## Rpl23a-ps3 Ribosomal protein L23A, pseudogene 3 in Mus musculus

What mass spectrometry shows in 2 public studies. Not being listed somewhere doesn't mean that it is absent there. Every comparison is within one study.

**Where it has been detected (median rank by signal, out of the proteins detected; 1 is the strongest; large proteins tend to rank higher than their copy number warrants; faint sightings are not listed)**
somites — #130 of 7500 (1 study)
posterior presomitic mesoderm — #130 of 7400 (1 study)
anterior presomitic mesoderm — #130 of 7500 (1 study)

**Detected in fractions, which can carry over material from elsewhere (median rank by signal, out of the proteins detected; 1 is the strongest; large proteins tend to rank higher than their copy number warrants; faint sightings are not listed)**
pancreas, soluble fraction — #210 of 4000 (1 study)